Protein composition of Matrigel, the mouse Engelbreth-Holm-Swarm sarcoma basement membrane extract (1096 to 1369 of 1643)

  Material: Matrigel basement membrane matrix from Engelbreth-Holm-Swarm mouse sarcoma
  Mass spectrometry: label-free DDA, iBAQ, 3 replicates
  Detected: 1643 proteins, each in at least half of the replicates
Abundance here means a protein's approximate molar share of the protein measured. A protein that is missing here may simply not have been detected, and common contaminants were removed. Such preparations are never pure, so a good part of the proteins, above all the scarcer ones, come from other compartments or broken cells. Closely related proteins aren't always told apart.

1096. Arhgef2 – Rho guanine nucleotide exchange factor 2 [16 ppm, annotated in: cytoplasm and cytoskeleton]
1097. Nes – Nestin [16 ppm]
1098. Crocc – Rootletin [16 ppm, annotated in: cytoplasm and cytoskeleton]
1099. Cavin3 – Caveolae-associated protein 3 [16 ppm, found in 2 of 3, annotated in: cytoplasm and cytosol]
1100. Hdlbp – Vigilin [16 ppm, annotated in: cytoplasm and nucleus]
1101. Calu – Calumenin [15 ppm, found in 2 of 3, annotated in: endoplasmic reticulum and Golgi]
1102. Ppp2r1b – Serine/threonine-protein phosphatase 2A 65 kDa regulatory subunit A beta isoform [15 ppm]
1103. Prkar2a/Prkar2b – cAMP-dependent protein kinase type II-alpha regulatory subunit [15 ppm, annotated in: cytoplasm and cell membrane]
1104. Ahcy – Adenosylhomocysteinase [15 ppm, annotated in: cytoplasm and melanosome]
1105. Ivd – Isovaleryl-CoA dehydrogenase, mitochondrial [15 ppm, annotated in: mitochondrion]
1106. Tjap1 – Tight junction-associated protein 1 [15 ppm, found in 2 of 3, annotated in: Golgi and cell junction]
1107. Dis3 – Exosome complex exonuclease RRP44 [15 ppm, annotated in: cytoplasm and nucleus]
1108. Coa7 – Cytochrome c oxidase assembly factor 7 [15 ppm, found in 2 of 3, annotated in: mitochondrion]
1109. Snx3/Snx12 – Sorting nexin-3 [15 ppm, annotated in: early endosome and cytoplasmic vesicle]
1110. Pltp – Phospholipid transfer protein [15 ppm, annotated in: secreted and nucleus]
1111. Ppat – Amidophosphoribosyltransferase [15 ppm]
1112. Septin11 – Septin-11 [15 ppm, found in 2 of 3, annotated in: cytoplasm and cytoskeleton]
1113. Psmc1 – 26S proteasome regulatory subunit 4 [15 ppm, annotated in: cytoplasm and nucleus]
1114. Mcm3 – DNA replication licensing factor MCM3 [15 ppm, annotated in: nucleus and chromosome]
1115. Safb2 – Scaffold attachment factor B2 [15 ppm, annotated in: cytoplasm and nucleus]
1116. Dnaja3 – DnaJ homolog subfamily A member 3, mitochondrial [15 ppm, annotated in: mitochondrion and cytoplasm]
1117. Hsd17b8 – (3R)-3-hydroxyacyl-CoA dehydrogenase [14 ppm, annotated in: mitochondrion]
1118. Vps37b – Vacuolar protein sorting-associated protein 37B [14 ppm, annotated in: late endosome membrane]
1119. Dbnl – Drebrin-like protein [14 ppm, found in 2 of 3, annotated in: cytoplasm and cytoskeleton]
1120. Naa15/Naa16 – N-alpha-acetyltransferase 15, NatA auxiliary subunit [14 ppm, annotated in: cytoplasm and nucleus]
1121. Emsy – BRCA2-interacting transcriptional repressor EMSY [14 ppm, annotated in: nucleus]
1122. Ppp6c – Serine/threonine-protein phosphatase 6 catalytic subunit [14 ppm, annotated in: mitochondrion and cytoplasm]
1123. Numb – Protein numb homolog [14 ppm, annotated in: cell membrane and endosome membrane]
1124. Ints6/Ints6l – Integrator complex subunit 6 [14 ppm, annotated in: nucleus and chromosome]
1125. Cfb – Complement factor B [14 ppm, annotated in: secreted and cell surface]
1126. Otud4 – OTU domain-containing protein 4 [14 ppm, annotated in: cytoplasm and nucleus]
1127. Pgm1 – Phosphoglucomutase-1 [14 ppm, found in 2 of 3, annotated in: cytoplasm]
1128. Myo1c – Unconventional myosin-Ic [14 ppm, annotated in: cytoplasm and nucleus]
1129. Rad23b – UV excision repair protein RAD23 homolog B [14 ppm, found in 2 of 3, annotated in: nucleus and cytoplasm]
1130. Phb1 – Prohibitin 1 [14 ppm, found in 2 of 3, annotated in: mitochondrion and nucleus]
1131. Snx1 – Sorting nexin-1 [14 ppm, annotated in: endosome membrane and Golgi]
1132. Myo1b/Myo1a – Unconventional myosin-Ib [14 ppm]
1133. Ndufs8 – NADH dehydrogenase [ubiquinone] iron-sulfur protein 8, mitochondrial [14 ppm, found in 2 of 3, annotated in: mitochondrion]
1134. Mak16 – Protein MAK16 homolog [14 ppm, annotated in: nucleus and nucleolus]
1135. Rpn1 – Dolichyl-diphosphooligosaccharide--protein glycosyltransferase subunit 1 [14 ppm, annotated in: endoplasmic reticulum]
1136. Mcm4 – DNA replication licensing factor MCM4 [14 ppm, annotated in: nucleus and chromosome]
1137. Eif2s1 – Eukaryotic translation initiation factor 2 subunit 1 [14 ppm, found in 2 of 3, annotated in: cytoplasm and stress granule]
1138. Cops2 – COP9 signalosome complex subunit 2 [14 ppm, annotated in: cytoplasm and nucleus]
1139. Psma2 – Proteasome subunit alpha type-2 [14 ppm, annotated in: cytoplasm and nucleus]
1140. Vapa – Vesicle-associated membrane protein-associated protein A [13 ppm, annotated in: endoplasmic reticulum and cell membrane]
1141. Mprip – Myosin phosphatase Rho-interacting protein [13 ppm, annotated in: cytoplasm and cytoskeleton]
1142. Tars1 – Threonine--tRNA ligase 1, cytoplasmic [13 ppm, annotated in: cytoplasm]
1143. Grpel1 – GrpE protein homolog 1, mitochondrial [13 ppm, found in 2 of 3, annotated in: mitochondrion]
1144. Utrn – Utrophin [13 ppm]
1145. Fgl2 – Fibroleukin [13 ppm, found in 2 of 3, annotated in: secreted]
1146. Tuba4a/Tubal3 – Tubulin alpha-4A chain [13 ppm, annotated in: cytoplasm and cytoskeleton]
1147. Gfm1 – Elongation factor G, mitochondrial [13 ppm, found in 2 of 3, annotated in: mitochondrion]
1148. Nob1 – RNA-binding protein NOB1 [13 ppm, found in 2 of 3, annotated in: nucleus]
1149. Gars1 – Glycine--tRNA ligase [13 ppm, annotated in: cytoplasm and mitochondrion]
1150. Ints14 – Integrator complex subunit 14 [13 ppm, found in 2 of 3, annotated in: nucleus]
1151. Arhgef7 – Rho guanine nucleotide exchange factor 7 [13 ppm, annotated in: cell junction and focal adhesion]
1152. Cyb5r3 – NADH-cytochrome b5 reductase 3 [13 ppm, annotated in: endoplasmic reticulum and mitochondrion]
1153. Cip2a – Protein CIP2A [13 ppm, annotated in: cytoplasm and chromosome]
1154. Cad – Multifunctional protein CAD [13 ppm, annotated in: cytoplasm and nucleus]
1155. Vasp – Vasodilator-stimulated phosphoprotein [13 ppm, found in 2 of 3, annotated in: cytoplasm and cytoskeleton]
1156. Fbln2 – Fibulin-2 [13 ppm, annotated in: secreted and extracellular space]
1157. Map3k7 – Mitogen-activated protein kinase kinase kinase 7 [13 ppm, annotated in: cytoplasm and cell membrane]
1158. Smc6 – Structural maintenance of chromosomes protein 6 [13 ppm, annotated in: nucleus and chromosome]
1159. Wdr1 – WD repeat-containing protein 1 [13 ppm, annotated in: cytoplasm and cytoskeleton]
1160. Snx2 – Sorting nexin-2 [13 ppm, annotated in: early endosome membrane and cell projection]
1161. Serping1 – Plasma protease C1 inhibitor [13 ppm, annotated in: secreted]
1162. Kif15 – Kinesin-like protein KIF15 [13 ppm, annotated in: cytoplasm and cytoskeleton]
1163. Pdhx – Pyruvate dehydrogenase protein X component, mitochondrial [13 ppm, annotated in: mitochondrion]
1164. Homer3 – Homer protein homolog 3 [13 ppm, annotated in: cytoplasm and postsynaptic density]
1165. P4ha1 – Prolyl 4-hydroxylase subunit alpha-1 [13 ppm, annotated in: endoplasmic reticulum]
1166. Anp32b – Acidic leucine-rich nuclear phosphoprotein 32 family member B [13 ppm, found in 2 of 3, annotated in: nucleus]
1167. Atf7ip – Activating transcription factor 7-interacting protein 1 [13 ppm, annotated in: nucleus]
1168. Tra2a – Transformer-2 protein homolog alpha [13 ppm, annotated in: nucleus]
1169. Hnrnpul1 – Heterogeneous nuclear ribonucleoprotein U-like protein 1 [12 ppm, annotated in: nucleus]
1170. Ubap2l – Ubiquitin-associated protein 2-like [12 ppm, found in 2 of 3, annotated in: nucleus and chromosome]
1171. Fbln5 – Fibulin-5 [12 ppm, annotated in: secreted and extracellular space]
1172. Ipo4 – Importin-4 [12 ppm, annotated in: cytoplasm and nucleus]
1173. Ktn1 – Kinectin 1 [12 ppm, found in 2 of 3]
1174. Pum1 – Pumilio homolog 1 [12 ppm, annotated in: cytoplasm and p-body]
1175. Gfpt1 – Glutamine--fructose-6-phosphate aminotransferase [isomerizing] 1 [12 ppm]
1176. Ywhah – 14-3-3 protein eta [12 ppm, found in 2 of 3, annotated in: cytoplasm]
1177. Top2a – DNA topoisomerase 2-alpha [12 ppm, annotated in: cytoplasm and nucleus]
1178. Mcm6 – DNA replication licensing factor MCM6 [12 ppm, annotated in: nucleus and chromosome]
1179. Psma4 – Proteasome subunit alpha type-4 [12 ppm, found in 2 of 3, annotated in: cytoplasm and nucleus]
1180. Ablim1 – Actin-binding LIM protein 1 [12 ppm, annotated in: cytoplasm and cytoskeleton]
1181. Plekha5 – Pleckstrin homology domain containing, family A member 5 [12 ppm]
1182. Atic – Bifunctional purine biosynthesis protein ATIC [12 ppm, annotated in: cytoplasm and cytosol]
1183. Pogz – Pogo transposable element with ZNF domain [12 ppm, annotated in: nucleus and chromosome]
1184. Flnc – Filamin-C [12 ppm, annotated in: cytoplasm and membrane]
1185. Wnk1 – Serine/threonine-protein kinase WNK1 [12 ppm, annotated in: cytoplasm and nucleus]
1186. Mtco2 – Cytochrome c oxidase subunit 2 [12 ppm, annotated in: mitochondrion]
1187. Obi1 – ORC ubiquitin ligase 1 [12 ppm, found in 2 of 3, annotated in: chromosome]
1188. Sfxn1 – Sideroflexin-1 [12 ppm, annotated in: mitochondrion]
1189. Znf687 – Zinc finger protein 687 [12 ppm, annotated in: cytoplasm and nucleus]
1190. Tfe3 – Transcription factor E3 [12 ppm, annotated in: cytoplasm and cytosol]
1191. Stx7 – Syntaxin-7 [12 ppm, found in 2 of 3, annotated in: early endosome membrane]
1192. Eif4g2 – Eukaryotic translation initiation factor 4 gamma 2 [12 ppm]
1193. Rab1b – Ras-related protein Rab-1B [12 ppm, found in 2 of 3, annotated in: cytoplasm and membrane]
1194. Tjp2/Tjp3 – Tight junction protein 2 [12 ppm, annotated in: cell junction and adherens junction]
1195. Ccdc91 – Coiled-coil domain-containing protein 91 [12 ppm, annotated in: membrane and Golgi]
1196. Lrch1 – Leucine-rich repeat and calponin homology domain-containing protein 1 [12 ppm, annotated in: cytoplasm]
1197. Mtcl2/Mtcl1 – Microtubule cross-linking factor 2 [12 ppm, annotated in: secreted and cytoplasm]
1198. Pfkl/Pfkm – ATP-dependent 6-phosphofructokinase, liver type [12 ppm, annotated in: cytoplasm]
1199. Ess2 – Splicing factor ESS-2 homolog [12 ppm, found in 2 of 3, annotated in: nucleus]
1200. Atp2a2/Atp2a1 – Sarcoplasmic/endoplasmic reticulum calcium ATPase 2 [12 ppm, annotated in: endoplasmic reticulum and sarcoplasmic reticulum membrane]
1201. Dnmt3a/Dnmt3c – DNA (cytosine-5)-methyltransferase 3A [12 ppm, found in 2 of 3, annotated in: nucleus and chromosome]
1202. Pds5b – Sister chromatid cohesion protein PDS5 homolog B [12 ppm, annotated in: nucleus]
1203. Abce1 – ATP-binding cassette sub-family E member 1 [12 ppm, annotated in: cytoplasm and mitochondrion]
1204. Pcca – Propionyl-CoA carboxylase alpha chain, mitochondrial [11 ppm, annotated in: mitochondrion]
1205. Cpne1 – Copine-1 [11 ppm, annotated in: nucleus and cytoplasm]
1206. Rnf214 – RING finger protein 214 [11 ppm]
1207. Myo5a – Unconventional myosin-Va [11 ppm]
1208. Pcna – Proliferating cell nuclear antigen [11 ppm, found in 2 of 3, annotated in: nucleus]
1209. Ndufv3 – NADH:ubiquinone oxidoreductase core subunit V3 [11 ppm, found in 2 of 3]
1210. Lpin1 – Phosphatidate phosphatase LPIN1 [11 ppm, annotated in: mitochondrion and cytoplasm]
1211. Cand1 – Cullin-associated NEDD8-dissociated protein 1 [11 ppm, annotated in: cytoplasm and nucleus]
1212. Limd1 – LIM domain-containing protein 1 [11 ppm, annotated in: cytoplasm and nucleus]
1213. Sh3pxd2b – SH3 and PX domain-containing protein 2B [11 ppm, annotated in: cytoplasm and cell projection]
1214. Pes1 – Pescadillo homolog [11 ppm, annotated in: nucleus and nucleolus]
1215. Utp4 – U3 small nucleolar RNA-associated protein 4 homolog [11 ppm, annotated in: nucleus and nucleolus]
1216. Crk – Adapter molecule crk [11 ppm, found in 2 of 3, annotated in: cytoplasm and cell membrane]
1217. Wdr43 – WD repeat-containing protein 43 [11 ppm, annotated in: nucleus and nucleolus]
1218. Gusb – Beta-glucuronidase [11 ppm, annotated in: lysosome and endoplasmic reticulum]
1219. Pak2/Pak3/Pak1 – Serine/threonine-protein kinase PAK 2 [11 ppm, annotated in: cytoplasm and nucleus]
1220. Fn3krp – Ketosamine-3-kinase [11 ppm, found in 2 of 3]
1221. Lrpap1 – Alpha-2-macroglobulin receptor-associated protein [11 ppm, annotated in: rough endoplasmic reticulum lumen and endoplasmic reticulum]
1222. Camk2b – Calcium/calmodulin-dependent protein kinase type II subunit beta [11 ppm, annotated in: cytoplasm and cytoskeleton]
1223. Gfus – GDP-L-fucose synthase [11 ppm, found in 2 of 3]
1224. Otub1 – Ubiquitin thioesterase OTUB1 [11 ppm, annotated in: cytoplasm]
1225. Dctn3 – Dynactin subunit 3 [11 ppm, found in 2 of 3, annotated in: cytoplasm and cytoskeleton]
1226. Fmr1 – Fragile X messenger ribonucleoprotein 1 [11 ppm, annotated in: cytoplasm and cytoplasmic ribonucleoprotein granule]
1227. Rbm42 – RNA-binding protein 42 [11 ppm, found in 2 of 3, annotated in: nucleus and cytoplasm]
1228. Trappc3 – Trafficking protein particle complex subunit 3 [11 ppm, found in 2 of 3, annotated in: Golgi and endoplasmic reticulum]
1229. Aqr – RNA helicase aquarius [11 ppm, annotated in: nucleus and nucleoplasm]
1230. Crtc3 – CREB-regulated transcription coactivator 3 [11 ppm, annotated in: nucleus and cytoplasm]
1231. Acad9 – Complex I assembly factor ACAD9, mitochondrial [11 ppm, annotated in: mitochondrion]
1232. Ddb1 – DNA damage-binding protein 1 [11 ppm, annotated in: cytoplasm and nucleus]
1233. Ppp2r5c – Serine/threonine-protein phosphatase 2A 56 kDa regulatory subunit gamma isoform [11 ppm, annotated in: nucleus and chromosome]
1234. Gpld1 – Phosphatidylinositol-glycan-specific phospholipase D [11 ppm, annotated in: secreted]
1235. Endog – Endonuclease G, mitochondrial [11 ppm, annotated in: mitochondrion]
1236. Utp14a/Utp14b – U3 small nucleolar RNA-associated protein 14 homolog A [11 ppm, annotated in: nucleus and nucleolus]
1237. Foxk2 – Forkhead box protein K2 [11 ppm, annotated in: nucleus and cytoplasm]
1238. Scaf11 – SR-related CTD-associated factor 11 [11 ppm, found in 2 of 3]
1239. Vapb – Vesicle-associated membrane protein-associated protein B [10 ppm, found in 2 of 3, annotated in: endoplasmic reticulum]
1240. Haus5 – HAUS augmin-like complex subunit 5 [10 ppm, found in 2 of 3, annotated in: cytoplasm and cytoskeleton]
1241. Tab2 – TGF-beta-activated kinase 1 and MAP3K7-binding protein 2 [10 ppm, found in 2 of 3, annotated in: membrane and endosome membrane]
1242. Trap1 – Heat shock protein 75 kDa, mitochondrial [10 ppm, annotated in: mitochondrion]
1243. Ppfia1 – Ppfia1 protein [10 ppm]
1244. Dnajc3 – DnaJ homolog subfamily C member 3 [10 ppm, found in 2 of 3, annotated in: endoplasmic reticulum]
1245. Tcn2 – Transcobalamin-2 [10 ppm, found in 2 of 3, annotated in: secreted]
1246. Lonp1 – Lon protease homolog, mitochondrial [10 ppm, annotated in: mitochondrion]
1247. Coro1b – Coronin-1B [10 ppm, annotated in: cytoplasm and cytoskeleton]
1248. Dbt – Lipoamide acyltransferase component of branched-chain alpha-keto acid dehydrogenase complex, mitochondrial [10 ppm, annotated in: mitochondrion]
1249. Efemp1 – EGF-containing fibulin-like extracellular matrix protein 1 [10 ppm, annotated in: secreted and extracellular space]
1250. Tubgcp2 – Gamma-tubulin complex component 2 [10 ppm, annotated in: cytoplasm and cytoskeleton]
1251. Akr1b8 – Aldose reductase-related protein 2 [10 ppm, annotated in: cytoplasm]
1252. Septin9 – Septin-9 [10 ppm, annotated in: cytoplasm and cytoskeleton]
1253. Mrps31 – Small ribosomal subunit protein mS31 [10 ppm, found in 2 of 3, annotated in: mitochondrion]
1254. Haus4 – HAUS augmin-like complex subunit 4 [10 ppm, annotated in: cytoplasm and cytoskeleton]
1255. Nsfl1c – NSFL1 cofactor p47 [10 ppm, found in 2 of 3, annotated in: nucleus and Golgi]
1256. Tgm2 – Protein-glutamine gamma-glutamyltransferase 2 [10 ppm, annotated in: cytoplasm and cytosol]
1257. Mrps27 – Small ribosomal subunit protein mS27 [10 ppm, annotated in: cytoplasm and mitochondrion]
1258. Ahnak – AHNAK nucleoprotein [10 ppm]
1259. Col7a1 – Collagen alpha-1(VII) chain [10 ppm, annotated in: secreted and extracellular space]
1260. Ik – Protein Red [10 ppm, annotated in: nucleus and nucleoplasm]
1261. Cep55 – Centrosomal protein of 55 kDa [10 ppm, annotated in: cytoplasm and cytoskeleton]
1262. Sart1 – U4/U6.U5 tri-snRNP-associated protein 1 [10 ppm, annotated in: nucleus]
1263. Anapc1 – Anaphase-promoting complex subunit 1 [10 ppm]
1264. Itgb1 – Integrin beta-1 [10 ppm, found in 2 of 3, annotated in: cell membrane and cell projection]
1265. Rel – Proto-oncogene c-Rel [10 ppm, found in 2 of 3, annotated in: nucleus]
1266. Eif3g – Eukaryotic translation initiation factor 3 subunit G [10 ppm, found in 2 of 3, annotated in: cytoplasm and nucleus]
1267. Nrf1 – Nuclear respiratory factor 1 [9.9 ppm, found in 2 of 3, annotated in: nucleus]
1268. Gemin5 – Gem-associated protein 5 [9.9 ppm, annotated in: nucleus and nucleoplasm]
1269. Utp15 – U3 small nucleolar RNA-associated protein 15 homolog [9.9 ppm, annotated in: nucleus and nucleolus]
1270. H2-D1/H2-Q8/H2-Q7/… – H-2 class I histocompatibility antigen, D-B alpha chain [9.9 ppm, annotated in: membrane]
1271. Fxr1 – RNA-binding protein FXR1 [9.9 ppm, annotated in: cytoplasm and cytoplasmic ribonucleoprotein granule]
1272. Kdm3b – Lysine-specific demethylase 3B [9.9 ppm, annotated in: nucleus]
1273. Ranbp2 – E3 SUMO-protein ligase RanBP2 [9.8 ppm, annotated in: nucleus and nuclear pore complex]
1274. Fbxo15 – F-box only protein 15 [9.8 ppm]
1275. Gba1 – Lysosomal acid glucosylceramidase [9.8 ppm, found in 2 of 3, annotated in: lysosome]
1276. Eml3 – Echinoderm microtubule-associated protein-like 3 [9.8 ppm, annotated in: cytoplasm and cytoskeleton]
1277. Rpn2 – Dolichyl-diphosphooligosaccharide--protein glycosyltransferase subunit 2 [9.8 ppm, annotated in: endoplasmic reticulum]
1278. Pom121 – Nuclear envelope pore membrane protein POM 121 [9.8 ppm, annotated in: nucleus and nuclear pore complex]
1279. Nup160 – Nuclear pore complex protein Nup160 [9.7 ppm, annotated in: nucleus and nuclear pore complex]
1280. Epb41 – Protein 4.1 [9.7 ppm, found in 2 of 3, annotated in: nucleus and cytoplasm]
1281. Hspg2 – Basement membrane-specific heparan sulfate proteoglycan core protein [9.7 ppm, found in 2 of 3]
1282. Ptk2 – Focal adhesion kinase 1 [9.7 ppm, annotated in: cell junction and focal adhesion]
1283. Zw10 – Centromere/kinetochore protein zw10 homolog [9.6 ppm, annotated in: cytoplasm and endoplasmic reticulum]
1284. Edc3 – Enhancer of mRNA-decapping protein 3 [9.5 ppm, annotated in: cytoplasm and p-body]
1285. Derpc – Decreased expression in renal and prostate cancer protein [9.5 ppm, annotated in: nucleus]
1286. Haus1 – HAUS augmin-like complex subunit 1 [9.5 ppm, annotated in: cytoplasm and cytoskeleton]
1287. Xpo5 – Exportin-5 [9.5 ppm, annotated in: nucleus and cytoplasm]
1288. Srrm2 – Serine/arginine repetitive matrix protein 2 [9.4 ppm, annotated in: nucleus]
1289. Ccdc85c – Coiled-coil domain-containing protein 85C [9.3 ppm, found in 2 of 3, annotated in: cell junction and tight junction]
1290. Brd4/Brd3/Brdt – Bromodomain-containing protein 4 [9.2 ppm, annotated in: nucleus and chromosome]
1291. Ncor2 – Nuclear receptor corepressor 2 [9.2 ppm, annotated in: nucleus]
1292. Pmpca – Mitochondrial-processing peptidase subunit alpha [9.1 ppm, annotated in: mitochondrion]
1293. Prkaa2 – 5'-AMP-activated protein kinase catalytic subunit alpha-2 [9.1 ppm, found in 2 of 3, annotated in: cytoplasm and nucleus]
1294. Arhgap12 – Rho GTPase-activating protein 12 [9.1 ppm]
1295. Mrpl21 – Large ribosomal subunit protein bL21m [9.1 ppm, annotated in: mitochondrion]
1296. Gatd3 – Glutamine amidotransferase-like class 1 domain-containing protein 3, mitochondrial [9.1 ppm, found in 2 of 3, annotated in: mitochondrion]
1297. Birc6 – Dual E2 ubiquitin-conjugating enzyme/E3 ubiquitin-protein ligase BIRC6 [9 ppm, annotated in: Golgi and endosome]
1298. Lrpprc – Leucine-rich PPR motif-containing protein, mitochondrial [9 ppm, annotated in: mitochondrion and nucleus]
1299. Cnot10 – CCR4-NOT transcription complex subunit 10 [8.9 ppm, found in 2 of 3, annotated in: cytoplasm and nucleus]
1300. Scyl2 – SCY1-like protein 2 [8.9 ppm, found in 2 of 3, annotated in: cytoplasmic vesicle and clathrin-coated vesicle]
1301. Tbc1d15 – TBC1 domain family member 15 [8.9 ppm, annotated in: cytoplasm]
1302. Hmgcl/Hmgcll1 – Hydroxymethylglutaryl-CoA lyase, mitochondrial [8.9 ppm, found in 2 of 3, annotated in: mitochondrion and peroxisome]
1303. Larp1 – La-related protein 1 [8.9 ppm, annotated in: cytoplasm and cytoplasmic granule]
1304. Fxr2 – RNA-binding protein FXR2 [8.9 ppm, annotated in: cytoplasm and cytoplasmic ribonucleoprotein granule]
1305. Seh1l – Nucleoporin SEH1 [8.9 ppm, found in 2 of 3, annotated in: chromosome and centromere]
1306. Lta4h – Leukotriene A-4 hydrolase [8.8 ppm, found in 2 of 3, annotated in: cytoplasm]
1307. Ppp1ca – Serine/threonine-protein phosphatase PP1-alpha catalytic subunit [8.8 ppm, annotated in: cytoplasm and nucleus]
1308. Wdr46 – WD repeat-containing protein 46 [8.8 ppm, annotated in: nucleus and nucleolus]
1309. Acot9/Acot10 – Acyl-coenzyme A thioesterase 9, mitochondrial [8.8 ppm, found in 2 of 3, annotated in: mitochondrion]
1310. Atp6v1e1/Atp6v1e2 – V-type proton ATPase subunit E 1 [8.8 ppm, found in 2 of 3, annotated in: apical cell membrane and cytoplasmic vesicle]
1311. Cbr2 – Carbonyl reductase [NADPH] 2 [8.8 ppm, found in 2 of 3, annotated in: mitochondrion]
1312. Ddx20 – Probable ATP-dependent RNA helicase DDX20 [8.8 ppm, annotated in: cytoplasm and nucleus]
1313. Specc1l – Cytospin-A [8.7 ppm, annotated in: cytoplasm and cytoskeleton]
1314. Q6PIU9 – Uncharacterized protein FLJ45252 homolog [8.6 ppm, found in 2 of 3]
1315. Gpd2 – Glycerol-3-phosphate dehydrogenase, mitochondrial [8.6 ppm, found in 2 of 3, annotated in: mitochondrion]
1316. Smc3 – Structural maintenance of chromosomes protein 3 [8.5 ppm, annotated in: nucleus and chromosome]
1317. Srrt – Serrate RNA effector molecule homolog [8.5 ppm, annotated in: nucleus and nucleoplasm]
1318. Rbm33 – RNA-binding protein 33 [8.4 ppm, annotated in: nucleus and cytoplasm]
1319. Utp20 – Small subunit processome component 20 homolog [8.4 ppm, found in 2 of 3, annotated in: nucleus and nucleolus]
1320. Wdr18 – WD repeat-containing protein 18 [8.4 ppm, annotated in: nucleus and nucleolus]
1321. Wnk4 – Serine/threonine-protein kinase WNK4 [8.3 ppm, annotated in: cell junction and tight junction]
1322. Prkab1/Prkab2 – 5'-AMP-activated protein kinase subunit beta-1 [8.3 ppm, found in 2 of 3]
1323. Cul2 – Cullin-2 [8.3 ppm, annotated in: nucleus]
1324. Copg2 – Coatomer subunit gamma-2 [8.3 ppm, annotated in: cytoplasm and cytosol]
1325. F9 – Coagulation factor IX [8.3 ppm, found in 2 of 3, annotated in: secreted]
1326. IntS13 – Integrator complex subunit 13 [8.2 ppm, annotated in: nucleus and cytoplasm]
1327. Smarca2 – SWI/SNF-related matrix-associated actin-dependent regulator of chromatin subfamily A member 2 [8.2 ppm, annotated in: nucleus]
1328. Pa2g4 – Proliferation-associated protein 2G4 [8.1 ppm, found in 2 of 3, annotated in: cytoplasm and nucleus]
1329. Ythdf1 – YTH domain-containing family protein 1 [8.1 ppm, found in 2 of 3, annotated in: cytoplasm and p-body]
1330. Git1 – ARF GTPase-activating protein GIT1 [8.1 ppm, annotated in: cytoplasm and presynapse]
1331. Ap3m1 – AP-3 complex subunit mu-1 [8.1 ppm, found in 2 of 3, annotated in: Golgi and cytoplasmic vesicle membrane]
1332. Opa1 – Dynamin-like GTPase OPA1, mitochondrial [8 ppm, annotated in: mitochondrion]
1333. Pak4 – Serine/threonine-protein kinase PAK 4 [8 ppm, found in 2 of 3, annotated in: cytoplasm]
1334. Pitrm1 – Presequence protease, mitochondrial [8 ppm, found in 2 of 3, annotated in: mitochondrion]
1335. Dnajc13 – DnaJ heat shock protein family (Hsp40) member C13 [8 ppm]
1336. Rpl7l1 – Large ribosomal subunit protein uL30-like 1 [8 ppm, found in 2 of 3]
1337. Ap3s1 – AP-3 complex subunit sigma-1 [7.9 ppm, found in 2 of 3, annotated in: Golgi and cytoplasmic vesicle membrane]
1338. Gcc1 – GRIP and coiled-coil domain-containing protein 1 [7.9 ppm, annotated in: cytoplasm and Golgi]
1339. Hdac4 – Histone deacetylase 4 [7.8 ppm, annotated in: nucleus and cytoplasm]
1340. Vps4b/Fignl1 – Vacuolar protein sorting-associated protein 4B [7.8 ppm, found in 2 of 3, annotated in: late endosome membrane]
1341. Adnp – Activity-dependent neuroprotector homeobox protein [7.7 ppm, found in 2 of 3, annotated in: nucleus and chromosome]
1342. Gspt1/Gspt2 – Eukaryotic peptide chain release factor GTP-binding subunit ERF3A [7.7 ppm, found in 2 of 3]
1343. Timm44 – Mitochondrial import inner membrane translocase subunit TIM44 [7.7 ppm, annotated in: mitochondrion]
1344. Lum – Lumican [7.7 ppm, found in 2 of 3, annotated in: secreted and extracellular space]
1345. Agfg2 – Arf-GAP domain and FG repeat-containing protein 2 [7.7 ppm]
1346. Golga4 – Golgin subfamily A member 4 [7.7 ppm, found in 2 of 3, annotated in: cytoplasm and Golgi]
1347. Las1l – Ribosomal biogenesis protein LAS1L [7.6 ppm, annotated in: nucleus and nucleolus]
1348. Rbm15 – RNA-binding protein 15 [7.6 ppm, annotated in: nucleus and nucleoplasm]
1349. Tomm70 – Mitochondrial import receptor subunit TOM70 [7.6 ppm, found in 2 of 3, annotated in: mitochondrion]
1350. Zwint – Outer kinetochore KNL1 complex subunit ZWINT [7.6 ppm, found in 2 of 3, annotated in: nucleus and chromosome]
1351. Prrc2b – Protein PRRC2B [7.5 ppm]
1352. Wdr33 – pre-mRNA 3' end processing protein WDR33 [7.5 ppm, annotated in: nucleus]
1353. Racgap1 – Rac GTPase-activating protein 1 [7.4 ppm, annotated in: nucleus and cytoplasm]
1354. Tmf1 – TATA element modulatory factor [7.4 ppm, annotated in: cytoplasm and nucleus]
1355. Arl8a – ADP-ribosylation factor-like protein 8A [7.4 ppm, found in 2 of 3, annotated in: late endosome membrane and lysosome]
1356. Nt5c2 – Cytosolic purine 5'-nucleotidase [7.3 ppm, found in 2 of 3, annotated in: cytoplasm and cytosol]
1357. Rabep2 – Rab GTPase-binding effector protein 2 [7.3 ppm, found in 2 of 3, annotated in: cytoplasm and early endosome]
1358. Paat – ATPase PAAT [7.3 ppm, found in 2 of 3, annotated in: cytoplasm and mitochondrion]
1359. Egfr – Epidermal growth factor receptor [7.3 ppm, found in 2 of 3, annotated in: cell membrane and endoplasmic reticulum]
1360. Ecm1 – Extracellular matrix protein 1 [7.3 ppm, annotated in: secreted and extracellular space]
1361. Trappc8 – Trafficking protein particle complex 8 [7.3 ppm]
1362. Vps13c – Intermembrane lipid transfer protein VPS13C [7.2 ppm, annotated in: mitochondrion and lipid droplet]
1363. Cstf3 – Cleavage stimulation factor subunit 3 [7.2 ppm, annotated in: nucleus]
1364. Atp1a1/Atp1a3/Atp1a2/… – Sodium/potassium-transporting ATPase subunit alpha-1 [7.2 ppm, annotated in: cell membrane and basolateral cell membrane]
1365. Rela – Transcription factor p65 [7.2 ppm, found in 2 of 3, annotated in: nucleus and cytoplasm]
1366. Wiz – Protein Wiz [7.1 ppm, annotated in: nucleus]
1367. Chd8 – Chromodomain-helicase-DNA-binding protein 8 [7.1 ppm, annotated in: nucleus]
1368. Nt5c3a – Cytosolic 5'-nucleotidase 3A [7.1 ppm, annotated in: cytoplasm]
1369. Acp6 – Lysophosphatidic acid phosphatase type 6 [7.1 ppm, found in 2 of 3, annotated in: mitochondrion]